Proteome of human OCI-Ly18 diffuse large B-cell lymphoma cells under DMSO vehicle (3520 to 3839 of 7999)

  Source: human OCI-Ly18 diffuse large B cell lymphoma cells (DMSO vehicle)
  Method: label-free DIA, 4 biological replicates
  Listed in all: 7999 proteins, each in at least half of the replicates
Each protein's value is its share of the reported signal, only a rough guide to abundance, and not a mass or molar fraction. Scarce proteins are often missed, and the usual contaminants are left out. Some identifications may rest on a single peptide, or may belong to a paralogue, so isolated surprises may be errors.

  Alpha-2-macroglobulin receptor-associated protein (LRPAP1) [20 ppm]
  Deubiquitinating protein VCPIP1 (VCPIP1) [20 ppm]
  Zyxin (ZYX) [20 ppm]
  Serine/threonine-protein phosphatase 4 catalytic subunit (PPP4C) [20 ppm]
  Mitochondrial carnitine/acylcarnitine carrier protein (SLC25A20) [20 ppm]
  Medium-chain acyl-CoA ligase ACSF2, mitochondrial (ACSF2) [20 ppm]
  TOX high mobility group box family member 4 (TOX4) [20 ppm]
  Cystathionine gamma-lyase (CTH) [20 ppm]
  Malignant fibrous histiocytoma-amplified sequence 1 (MFHAS1) [20 ppm]
  DNA-directed RNA polymerase III subunit RPC3 (POLR3C) [20 ppm]
  Probable ATP-dependent RNA helicase DHX37 (DHX37) [20 ppm]
  Early endosome antigen 1 (EEA1) [20 ppm]
  Peroxisomal membrane protein 2 (PXMP2) [20 ppm]
  Oxysterol-binding protein-related protein 11 (OSBPL11) [20 ppm]
  Deoxyribonuclease TATDN1 (TATDN1) [20 ppm]
  Selenocysteine-specific elongation factor (EEFSEC) [20 ppm]
  Protein OS-9 (OS9) [20 ppm]
  Cytochrome c oxidase assembly factor 3 homolog, mitochondrial (COA3) [20 ppm]
  Peroxisomal membrane protein PEX16 (PEX16) [20 ppm]
  Histone acetyltransferase p300 (EP300/CREBBP) [20 ppm]
  Mitochondrial antiviral-signaling protein (MAVS) [20 ppm]
  Isochorismatase domain-containing protein 2 (ISOC2) [20 ppm]
  Zinc finger protein 362 (ZNF362/ZNF384) [20 ppm]
  Serine/threonine-protein phosphatase CPPED1 (CPPED1) [20 ppm]
  Dolichyl pyrophosphate Man9GlcNAc2 alpha-1,3-glucosyltransferase (ALG6) [20 ppm]
  Box C/D snoRNA protein 1 (ZNHIT6) [20 ppm]
  Carboxymethylenebutenolidase homolog (CMBL) [19 ppm]
  Ribulose-phosphate 3-epimerase (RPE/RPEL1) [19 ppm]
  RWD domain-containing protein 1 (RWDD1) [19 ppm]
  Superkiller complex protein 2 (SKIC2) [19 ppm]
  Protein phosphatase 1L (PPM1L) [19 ppm]
  Target of rapamycin complex subunit LST8 (MLST8) [19 ppm]
  ADP-ribosylation factor-binding protein GGA1 (GGA1) [19 ppm]
  Menin (MEN1) [19 ppm]
  2-hydroxyacyl-CoA lyase 2 (ILVBL) [19 ppm]
  Integral membrane protein 2C (ITM2C) [19 ppm]
  mRNA-capping enzyme (RNGTT) [19 ppm]
  Tripartite motif-containing protein 59 (TRIM59) [19 ppm]
  RNA exonuclease 4 (REXO4) [19 ppm]
  RAS protein activator like-3 (RASAL3) [19 ppm]
  Dynein light chain roadblock-type 1 (DYNLRB1/DYNLRB2) [19 ppm]
  Transmembrane protein 161A (TMEM161A) [19 ppm]
  Probable ATP-dependent RNA helicase DDX60 (DDX60) [19 ppm]
  Charged multivesicular body protein 6 (CHMP6) [19 ppm]
  Cell cycle checkpoint protein RAD1 (RAD1) [19 ppm]
  Syntaxin-binding protein 5 (STXBP5) [19 ppm]
  Lysine-rich nucleolar protein 1 (KNOP1) [19 ppm]
  Gamma-tubulin complex component 4 (TUBGCP4) [19 ppm]
  Protein MAK16 homolog (MAK16) [19 ppm]
  Estradiol 17-beta-dehydrogenase 11 (HSD17B11) [19 ppm]
  ADP-ribosylhydrolase ARH3 (ADPRS) [19 ppm]
  Ubiquitin domain-containing protein UBFD1 (UBFD1) [19 ppm]
  Nucleolar pre-ribosomal-associated protein 1 (URB1) [19 ppm]
  Pseudouridylate synthase 1 homolog (PUS1) [19 ppm]
  Zinc finger protein 830 (ZNF830) [19 ppm]
  Utrophin (UTRN) [19 ppm]
  GATOR2 complex protein WDR24 (WDR24) [19 ppm]
  Golgi to ER traffic protein 4 homolog (GET4) [19 ppm]
  Beclin-1 (BECN1) [19 ppm]
  Scavenger receptor class B member 1 (SCARB1) [19 ppm]
  Trimethyllysine dioxygenase, mitochondrial (TMLHE) [19 ppm]
  Lipase maturation factor 2 (LMF2) [19 ppm]
  Thyroid transcription factor 1-associated protein 26 (CCDC59) [19 ppm]
  Ethanolamine kinase 1 (ETNK1) [19 ppm]
  Small kinetochore-associated protein (KNSTRN) [19 ppm]
  Tonsoku-like protein (TONSL) [19 ppm]
  Coiled-coil domain-containing protein 174 (CCDC174) [19 ppm]
  3'-5' exoribonuclease 1 (ERI1) [19 ppm]
  MICOS complex subunit MIC26 (APOO) [19 ppm]
  Leucine--tRNA ligase, mitochondrial (LARS2) [19 ppm]
  Sedoheptulokinase (SHPK) [19 ppm]
  52 kDa repressor of the inhibitor of the protein kinase (THAP12) [19 ppm]
  Ubiquitin-conjugating enzyme E2 G2 (UBE2G2) [19 ppm]
  SRSF protein kinase 2 (SRPK2) [19 ppm]
  2-5A-dependent ribonuclease (RNASEL) [19 ppm]
  RNA-binding motif protein, X-linked 2 (RBMX2) [19 ppm]
  Large ribosomal subunit protein uL10m (MRPL10) [19 ppm]
  Protein VAC14 homolog (VAC14) [19 ppm]
  Craniofacial development protein 1 (CFDP1) [19 ppm]
  Trafficking protein particle complex subunit 8 (TRAPPC8) [19 ppm]
  BRISC complex subunit Abraxas 2 (ABRAXAS2) [19 ppm]
  Dihydroorotate dehydrogenase (quinone), mitochondrial (DHODH) [19 ppm]
  Vacuolar protein sorting-associated protein 33A (VPS33A) [19 ppm]
  Reticulocalbin-2 (RCN2) [19 ppm]
  Protein kinase C delta type (PRKCD) [19 ppm]
  Histone H2B type 1-M (H2BC14) [19 ppm]
  Cytosolic Fe-S cluster assembly factor NUBP1 (NUBP1) [19 ppm]
  HIG1 domain family member 2A, mitochondrial (HIGD2A) [19 ppm]
  Nipped-B-like protein (NIPBL) [19 ppm]
  Actin-related protein 8 (ACTR8) [19 ppm]
  Secernin-1 (SCRN1) [19 ppm]
  Myosin phosphatase Rho-interacting protein (MPRIP) [19 ppm]
  Ras association domain-containing protein 6 (RASSF6) [19 ppm]
  Chromatin assembly factor 1 subunit A (CHAF1A) [19 ppm]
  DIS3-like exonuclease 2 (DIS3L2) [19 ppm]
  Vacuolar protein sorting-associated protein 16 homolog (VPS16) [19 ppm]
  NF-kappa-B essential modulator (IKBKG) [19 ppm]
  Segment polarity protein dishevelled homolog DVL-1 (DVL1/DVL1P1) [19 ppm]
  LEM domain-containing protein 2 (LEMD2) [19 ppm]
  Serine/arginine-rich splicing factor 11 (SRSF11) [19 ppm]
  Tetraspanin-14 (TSPAN14) [19 ppm]
  Transducin-like enhancer protein 3 (TLE3/TLE4/TLE1) [19 ppm]
  Centrosomal protein of 76 kDa (CEP76) [19 ppm]
  E3 ubiquitin-protein ligase RNF169 (RNF169) [19 ppm]
  AT-rich interactive domain-containing protein 4A (ARID4A) [19 ppm]
  Ribosomal protein S6 kinase beta-1 (RPS6KB1) [19 ppm]
  Ubiquitin carboxyl-terminal hydrolase 8 (USP8) [19 ppm]
  Inactive C-alpha-formylglycine-generating enzyme 2 (SUMF2) [19 ppm]
  Protein LZIC (LZIC) [19 ppm]
  Nucleolar protein 9 (NOP9) [19 ppm]
  Glutathione peroxidase 7 (GPX7) [19 ppm]
  Lipoyl synthase, mitochondrial (LIAS) [19 ppm]
  Zinc finger C3HC-type protein 1 (ZC3HC1) [19 ppm]
  Anion exchange protein 2 (SLC4A2) [19 ppm]
  Transcription initiation factor TFIID subunit 7 (TAF7) [19 ppm]
  Thioredoxin reductase 2, mitochondrial (TXNRD2) [18 ppm]
  Sodium-coupled neutral amino acid transporter 5 (SLC38A5) [18 ppm]
  Complement C3 (C3) [18 ppm]
  Dynactin subunit 3 (DCTN3) [18 ppm]
  Bromodomain-containing protein 3 (BRD3) [18 ppm]
  RecQ-like DNA helicase BLM (BLM) [18 ppm]
  Uncharacterized protein KIAA1143 (KIAA1143) [18 ppm]
  RAF proto-oncogene serine/threonine-protein kinase (RAF1/ARAF/BRAF) [18 ppm]
  Coilin (COIL) [18 ppm]
  Protein EVI2B (EVI2B) [18 ppm]
  MORF4 family-associated protein 1 (MRFAP1) [18 ppm]
  GRB2-associated-binding protein 1 (GAB1) [18 ppm]
  Golgi phosphoprotein 3-like (GOLPH3L) [18 ppm]
  Cystathionine beta-synthase (CBS) [18 ppm]
  Glycogen synthase kinase-3 beta (GSK3B) [18 ppm]
  UBX domain-containing protein 7 (UBXN7) [18 ppm]
  Solute carrier family 12 member 2 (SLC12A2) [18 ppm]
  Extended synaptotagmin-2 (ESYT2) [18 ppm]
  Interferon regulatory factor 4 (IRF4) [18 ppm]
  Tether containing UBX domain for GLUT4 (ASPSCR1) [18 ppm]
  Neutral amino acid transporter A (SLC1A4) [18 ppm]
  Kelch repeat and BTB domain-containing protein 2 (KBTBD2) [18 ppm]
  Sodium channel and clathrin linker 1 (SCLT1) [18 ppm]
  ADP-ribosylation factor-like protein 6-interacting protein 4 (ARL6IP4) [18 ppm]
  NAD-dependent protein deacylase sirtuin-5, mitochondrial (SIRT5) [18 ppm]
  Beta-galactoside alpha-2,6-sialyltransferase 1 (ST6GAL1) [18 ppm]
  STING ER exit protein (STEEP1) [18 ppm]
  Ribosomal RNA processing protein 36 homolog (RRP36) [18 ppm]
  Transcription intermediary factor 1-alpha (TRIM24) [18 ppm]
  3-oxoacyl-[acyl-carrier-protein] reductase (CBR4) [18 ppm]
  Syntaxin-5 (STX5) [18 ppm]
  NADH-ubiquinone oxidoreductase chain 1 (MT-ND1) [18 ppm]
  Polypeptide N-acetylgalactosaminyltransferase 11 (GALNT11) [18 ppm]
  Casein kinase I isoform delta (CSNK1D/CSNK1E) [18 ppm]
  TBC1 domain family member 13 (TBC1D13) [18 ppm]
  Xaa-Pro aminopeptidase 3 (XPNPEP3) [18 ppm]
  Carnitine O-acetyltransferase (CRAT) [18 ppm]
  Conserved oligomeric Golgi complex subunit 2 (COG2) [18 ppm]
  DDB1- and CUL4-associated factor 1 (DCAF1) [18 ppm]
  Ninein (NIN) [18 ppm]
  Zinc finger CCCH domain-containing protein 8 (ZC3H8) [18 ppm]
  Unconventional myosin-Ic (MYO1C) [18 ppm]
  Beta-1-syntrophin (SNTB1) [18 ppm]
  Myocyte-specific enhancer factor 2B (MEF2B) [18 ppm]
  Bone marrow stromal antigen 2 (BST2) [18 ppm]
  Lethal(2) giant larvae protein homolog 1 (LLGL1) [18 ppm]
  Metal cation symporter ZIP8 (SLC39A8) [18 ppm, seen in 3 of 4]
  Etoposide-induced protein 2.4 homolog (EI24) [18 ppm]
  Actin-related protein 5 (ACTR5) [18 ppm]
  SUN domain-containing protein 2 (SUN2) [18 ppm]
  tRNA (guanine(6)-N(2))-methyltransferase THUMP3 (THUMPD3) [18 ppm]
  Focadhesin (FOCAD) [18 ppm]
  ATP synthase mitochondrial F1 complex assembly factor 1 (ATPAF1) [18 ppm]
  Sterile alpha motif domain-containing protein 9 (SAMD9) [18 ppm]
  Protein NipSnap homolog 2 (NIPSNAP2) [18 ppm]
  Schlafen family member 13 (SLFN13) [18 ppm]
  Parathymosin (PTMS) [18 ppm]
  Signaling threshold-regulating transmembrane adapter 1 (SIT1) [18 ppm]
  BET1-like protein (BET1L) [18 ppm]
  Gephyrin (GPHN) [18 ppm]
  Bromodomain-containing protein 2 (BRD2) [18 ppm]
  AT-rich interactive domain-containing protein 3A (ARID3A) [18 ppm, seen in 3 of 4]
  WD repeat-containing protein 62 (WDR62) [18 ppm]
  Pyrroline-5-carboxylate reductase 1, mitochondrial (PYCR1) [18 ppm]
  Oxysterol-binding protein-related protein 1 (OSBPL1A) [18 ppm]
  Chromobox protein homolog 2 (CBX2) [18 ppm]
  Phosphopantothenate--cysteine ligase (PPCS) [18 ppm]
  Palmitoyltransferase ZDHHC20 (ZDHHC20) [18 ppm]
  Interferon regulatory factor 2-binding protein 1 (IRF2BP1) [18 ppm]
  Protein canopy homolog 4 (CNPY4) [18 ppm]
  Calpain-7 (CAPN7) [18 ppm]
  Transmembrane protein 41B (TMEM41B) [18 ppm]
  Synaptosomal-associated protein 29 (SNAP29) [18 ppm]
  ER membrane protein complex subunit 2 (EMC2) [18 ppm]
  StAR-related lipid transfer protein 7, mitochondrial (STARD7) [18 ppm]
  Protein MIS12 homolog (MIS12) [18 ppm]
  B-cell antigen receptor complex-associated protein alpha chain (CD79A) [18 ppm]
  MAP kinase-activated protein kinase 2 (MAPKAPK2/MAPKAPK3) [18 ppm]
  Mediator of RNA polymerase II transcription subunit 23 (MED23) [18 ppm]
  Solute carrier family 2, facilitated glucose transporter member 5 (SLC2A5) [18 ppm]
  TGF-beta receptor type-1 (TGFBR1) [18 ppm]
  TBC1 domain family member 24 (TBC1D24) [18 ppm]
  ERI1 exoribonuclease 3 (ERI3) [18 ppm]
  Cyclin-dependent kinase 5 (CDK5) [18 ppm]
  Translocon-associated protein subunit gamma (SSR3) [18 ppm]
  Cyclin-dependent kinases regulatory subunit 1 (CKS1B) [18 ppm]
  M-phase phosphoprotein 6 (MPHOSPH6) [17 ppm]
  Rho-related GTP-binding protein RhoF (RHOF) [17 ppm]
  Type II inositol 1,4,5-trisphosphate 5-phosphatase (INPP5B) [17 ppm]
  Ribonuclease P protein subunit p20 (POP7) [17 ppm]
  Ubiquitin carboxyl-terminal hydrolase 22 (USP22) [17 ppm]
  PHD finger protein 19 (PHF19) [17 ppm]
  SUZ RNA-binding domain-containing (SZRD1) [17 ppm]
  Caspase-8 (CASP8) [17 ppm]
  Cyclic AMP-responsive element-binding protein 1 (CREB1) [17 ppm]
  Alpha- and gamma-adaptin-binding protein p34 (AAGAB) [17 ppm]
  Fatty acyl-CoA reductase 1 (FAR1) [17 ppm]
  Origin recognition complex subunit 2 (ORC2) [17 ppm]
  Actin-binding LIM protein 1 (ABLIM1) [17 ppm]
  Large ribosomal subunit protein mL55 (MRPL55) [17 ppm]
  Transcriptional regulator protein Pur-beta (PURB) [17 ppm]
  Unconventional myosin-VI (MYO6) [17 ppm]
  Anaphase-promoting complex subunit 10 (ANAPC10) [17 ppm]
  SWI/SNF-related matrix-associated actin-dependent regulator of chromatin subfamily D member 1 (SMARCD1) [17 ppm]
  Calpastatin (CAST) [17 ppm]
  BRCA1-A complex subunit RAP80 (UIMC1) [17 ppm]
  40S small subunit processome assembly factor 1 (FSAF1) [17 ppm]
  Cytochrome b5 reductase 4 (CYB5R4) [17 ppm]
  tRNA (uracil-5-)-methyltransferase homolog A (TRMT2A) [17 ppm]
  Rab-like protein 3 (RABL3) [17 ppm]
  Protein C-mannosyl-transferase DPY19L1 (DPY19L1) [17 ppm]
  U3 small nucleolar RNA-associated protein 25 homolog (UTP25) [17 ppm]
  Cell division cycle-associated 7-like protein (CDCA7L) [17 ppm]
  Inactive phospholipase C-like protein 2 (PLCL2) [17 ppm]
  Tetratricopeptide repeat protein 39C (TTC39C) [17 ppm]
  Regulator of nonsense transcripts 3B (UPF3B) [17 ppm]
  Methionine synthase (MTR) [17 ppm]
  WD repeat-containing protein 37 (WDR37) [17 ppm]
  Hematopoietic SH2 domain-containing protein (HSH2D) [17 ppm, seen in 3 of 4]
  Dual specificity protein phosphatase 3 (DUSP3) [17 ppm]
  Protein PAT1 homolog 1 (PATL1) [17 ppm]
  SH2/SH3 adapter protein NCK1 (NCK1) [17 ppm]
  MAP/microtubule affinity-regulating kinase 3 (MARK3/MARK1) [17 ppm]
  2-oxoadipate dehydrogenase complex component E1 (DHTKD1) [17 ppm]
  Splicing regulator SDE2 (SDE2) [17 ppm]
  Zinc finger protein 706 (ZNF706) [17 ppm]
  Nucleic acid dioxygenase ALKBH1 (ALKBH1) [17 ppm]
  Zinc finger transcription factor Trps1 (TRPS1) [17 ppm]
  Phosphatidylinositol 4-kinase beta (PI4KB) [17 ppm]
  PH domain leucine-rich repeat-containing protein phosphatase 1 (PHLPP1) [17 ppm]
  Pre-mRNA-splicing factor ATP-dependent RNA helicase PRP16 (DHX38) [17 ppm]
  ATP-dependent RNA helicase DHX29 (DHX29) [17 ppm]
  HAUS augmin-like complex subunit 5 (HAUS5) [17 ppm]
  Bromodomain-containing protein 8 (BRD8) [17 ppm]
  Lysine-specific demethylase PHF2 (PHF2/PHF8) [17 ppm]
  Retinol dehydrogenase 14 (RDH14) [17 ppm]
  ATP-binding cassette sub-family C member 4 (ABCC4) [17 ppm]
  Metal cation symporter ZIP14 (SLC39A14) [17 ppm]
  General transcription factor 3C polypeptide 6 (GTF3C6) [17 ppm]
  Gem-associated protein 8 (GEMIN8) [17 ppm]
  Spectrin beta chain, non-erythrocytic 2 (SPTBN2) [17 ppm]
  Protein FAM91A1 (FAM91A1) [17 ppm]
  Golgi-associated PDZ and coiled-coil motif-containing protein (GOPC) [17 ppm]
  Protein O-glucosyltransferase 1 (POGLUT1) [17 ppm]
  OTU domain-containing protein 4 (OTUD4) [17 ppm]
  Striatin-4 (STRN4) [17 ppm]
  Eukaryotic translation initiation factor 4 gamma 3 (EIF4G3) [17 ppm]
  MAP7 domain-containing protein 3 (MAP7D3) [17 ppm]
  Uncharacterized protein FAM241A (FAM241A) [17 ppm]
  DNA methyltransferase 1-associated protein 1 (DMAP1) [17 ppm]
  EPM2A-interacting protein 1 (EPM2AIP1) [17 ppm]
  Pre-mRNA-splicing factor 38B (PRPF38B) [17 ppm]
  Phosducin-like protein (PDCL) [17 ppm]
  Protein transport protein Sec24B (SEC24B) [17 ppm]
  Cytochrome P450 20A1 (CYP20A1) [17 ppm]
  N-myc-interactor (NMI) [17 ppm]
  Gem-associated protein 2 (GEMIN2) [17 ppm]
  A-kinase anchor protein 8-like (AKAP8L) [17 ppm]
  (3R)-3-hydroxyacyl-CoA dehydrogenase (HSD17B8) [17 ppm]
  Lysophospholipid acyltransferase 5 (LPCAT3) [17 ppm]
  DISP complex protein LRCH3 (LRCH3) [17 ppm]
  E3 ubiquitin-protein ligase RNF220 (RNF220) [17 ppm]
  NADH dehydrogenase [ubiquinone] 1 alpha subcomplex subunit 3 (NDUFA3) [17 ppm]
  Lethal(3)malignant brain tumor-like protein 2 (L3MBTL2) [17 ppm]
  Calcineurin-binding protein cabin-1 (CABIN1) [17 ppm]
  Histone-lysine N-methyltransferase NSD2 (NSD2) [17 ppm]
  Dynactin subunit 5 (DCTN5) [17 ppm]
  Mitochondrial chaperone BCS1 (BCS1L) [17 ppm]
  A-kinase anchor protein 9 (AKAP9) [17 ppm]
  Rootletin (CROCC) [17 ppm]
  Transmembrane protein 126A (TMEM126A) [17 ppm]
  Myotrophin (MTPN) [17 ppm]
  Steroid receptor RNA activator 1 (SRA1) [17 ppm]
  Pseudouridylate synthase 7 homolog (PUS7) [17 ppm]
  tRNA (34-2'-O)-methyltransferase regulator WDR6 (WDR6) [17 ppm]
  Cytoplasmic dynein 2 intermediate chain 1 (DYNC2I1) [17 ppm, seen in 3 of 4]
  Lipid droplet-associated hydrolase (LDAH) [17 ppm]
  Transcriptional regulator Kaiso (ZBTB33) [17 ppm]
  Transport and Golgi organization protein 6 homolog (TANGO6) [17 ppm]
  Epimerase family protein SDR39U1 (SDR39U1) [17 ppm]
  Zinc finger protein 581 (ZNF581) [17 ppm]
  UDP-glucose 4-epimerase (GALE) [17 ppm]
  Mitotic checkpoint serine/threonine-protein kinase BUB1 beta (BUB1B) [17 ppm]
  Magnesium-dependent phosphatase 1 (MDP1) [17 ppm]
  RNA-binding protein 4B (RBM4B) [17 ppm]
  Phospholipid hydroperoxide glutathione peroxidase GPX4 (GPX4) [17 ppm]
  Mitotic checkpoint serine/threonine-protein kinase BUB1 (BUB1) [17 ppm]
  ATP-dependent DNA/RNA helicase DHX36 (DHX36) [17 ppm]
  Aprataxin (APTX) [17 ppm]
  DENN domain-containing protein 2D (DENND2D) [17 ppm]
  Zinc finger protein 281 (ZNF281) [17 ppm]
  Kinesin-like protein KIF20A (KIF20A) [17 ppm]
  Ubiquitin-conjugating enzyme E2 Q1 (UBE2Q1/UBE2Q2) [17 ppm]
  FUN14 domain-containing protein 1 (FUNDC1) [16 ppm]
  Zinc finger and SCAN domain-containing protein 25 (ZSCAN25) [16 ppm]
  Ribonuclease P protein subunit p40 (RPP40) [16 ppm]
  Integrin alpha-L (ITGAL) [16 ppm]
  Acyl-coenzyme A diphosphatase NUDT19 (NUDT19) [16 ppm]
  Optineurin (OPTN) [16 ppm]
  Vacuolar protein sorting-associated protein 41 homolog (VPS41) [16 ppm]
  Bisphosphoglycerate mutase (BPGM) [16 ppm]
  SPATS2-like protein (SPATS2L) [16 ppm]
  Bone morphogenetic protein 7 (BMP7) [16 ppm]
  Oxysterol-binding protein-related protein 8 (OSBPL8) [16 ppm]
  Peroxisomal biogenesis factor 3 (PEX3) [16 ppm]